**Chlamydomonas reinhardtii Intraflagellar transport protein 172 (IFT172)**

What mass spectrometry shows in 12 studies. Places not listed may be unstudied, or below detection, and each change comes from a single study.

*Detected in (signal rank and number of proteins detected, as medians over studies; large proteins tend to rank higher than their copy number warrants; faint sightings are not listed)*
• cultured cells: no. 1800 of 3400 (9 studies, middle half 1400 to 2000)

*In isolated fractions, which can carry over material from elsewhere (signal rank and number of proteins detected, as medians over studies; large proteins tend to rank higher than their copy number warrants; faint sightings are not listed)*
• flagella, membrane and matrix: no. 12 of 560 (1 study)
• cultured cells, cilia: no. 75 of 820 (1 study)
• cilia: no. 220 of 1000 (2 studies, 190 to 260)